## TG 43:1

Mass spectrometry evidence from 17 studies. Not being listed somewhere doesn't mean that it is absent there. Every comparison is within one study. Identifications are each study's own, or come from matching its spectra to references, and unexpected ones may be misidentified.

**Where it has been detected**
• liver (Mus musculus)  4 studies
• blood plasma (Homo sapiens)  2 studies
• head (Drosophila melanogaster)  1 study
• subcutaneous adipose tissue (Homo sapiens)  1 study
• visceral adipose tissue (Homo sapiens)  1 study
• 22Rv1 cells (Homo sapiens)  1 study
• feces (Homo sapiens)  1 study
• thyroid (Homo sapiens)  1 study
• aortic valve (Homo sapiens)  1 study
• inguinal adipose tissue (Mus musculus)  1 study
• perigonadal adipose tissue (Mus musculus)  1 study
• cerebral cortex (Mus musculus)  1 study
• feces (Mus musculus)  1 study
• blood serum (Rattus norvegicus)  1 study

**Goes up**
• lauric acid-rich diet vs normal chow, both with vehicle [plasma of female mice with experimental autoimmune encephalomyelitis]: 11-fold (n=9)

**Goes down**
• repeated closed-head impacts vs sham, 4 h after [serum of adult male and female Sprague-Dawley rats]: 2.7-fold (n=11)
• glial Ak1 knockdown vs control [heads of adult Drosophila melanogaster]: 1.8-fold (n=3)